== Homo sapiens UBE2Q2 (Ubiquitin-conjugating enzyme E2 Q2) ==

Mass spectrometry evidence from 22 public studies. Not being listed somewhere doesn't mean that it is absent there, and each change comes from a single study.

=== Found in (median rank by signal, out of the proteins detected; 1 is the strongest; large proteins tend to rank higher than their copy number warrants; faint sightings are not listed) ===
  aortic smooth muscle cells [no. 1400 of 5300 (1 study)]
  2-cell embryo [no. 1700 of 6100 (1 study)]
  BJ-5ta cells [no. 2500 of 6400 (1 study)]
  cholangiocytes [no. 3100 of 7500 (1 study)]
  PANC-1 cells [no. 3400 of 8600 (1 study)]
  germinal vesicle oocytes [no. 2900 of 6000 (1 study)]
  lymphoma cell lines [no. 3600 of 9100 (1 study)]
  trophectoderm-like cells [no. 3900 of 8600 (1 study)]
  BE(2)-C cells [no. 3700 of 7400 (1 study)]
  iPSC-derived cardiomyocytes [no. 4700 of 11000 (1 study)]
  SEM cells [no. 4400 of 8100 (1 study)]
  HT-29 cells [no. 4700 of 9400 (2 studies, 4600 to 4900)]
  MDA-MB-231-LM2 cells [no. 3900 of 5600 (1 study)]
  mesenchymal stem cells [no. 5200 of 7500 (1 study)]

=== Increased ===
  day 1 vs day 0 of neuronal differentiation [H9 human embryonic stem cells differentiating into induced neurons by NGN2 induction]: 1.6x (n=2)
  day 2 vs day 0 of neuronal differentiation [H9 human embryonic stem cells differentiating into induced neurons by NGN2 induction]: 1.9x (n=2)
  day 4 vs day 0 of neuronal differentiation [H9 human embryonic stem cells differentiating into induced neurons by NGN2 induction]: 2.3x (n=2)
  day 6 vs day 0 of neuronal differentiation [H9 human embryonic stem cells differentiating into induced neurons by NGN2 induction]: 2x (n=2); this study has 3 more such comparisons
  TGF-β1 (10 days) vs untreated [human MCF10A cells]: 1.9x (n=2)
  long-term estrogen deprivation vs parental regular medium [human MCF7 breast cancer cells]: 1.8x (n=3)
  EZH2 inhibitor vs DMSO [human SU-DHL-6 diffuse large B cell lymphoma cells]: 2.1x (n=4)
  DOT1L inhibitor plus EZH2 inhibitor vs DMSO [human SU-DHL-6 diffuse large B cell lymphoma cells]: 1.6x (n=4)

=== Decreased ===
  alpha variant SARS-CoV-2 (7 days) vs not infected [human Calu-3 lung adenocarcinoma cells]: 1.4x (n=3)
  hypoxia (1% O2, 1 week) vs normoxia (21% O2) [human HEK293 wild-type cells]: 1.5x (n=3)
  Ngn2-induced neurons (18 days) vs hiPSCs [human hiPSC-derived Ngn2-induced neurons vs human hiPSCs]: 2.5x (n=2)
  reconditioning with whole blood vs decellularized [tissue-engineered human veins]: 1.8x (n=15)

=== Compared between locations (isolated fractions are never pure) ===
  nucleus vs cytosol, resting cells [Homo sapiens CD4+ T cells]: 2.1x lower (n=3)
  membrane/organelle fraction vs cytosol, resting cells [Homo sapiens CD4+ T cells]: 2.2x lower (n=3)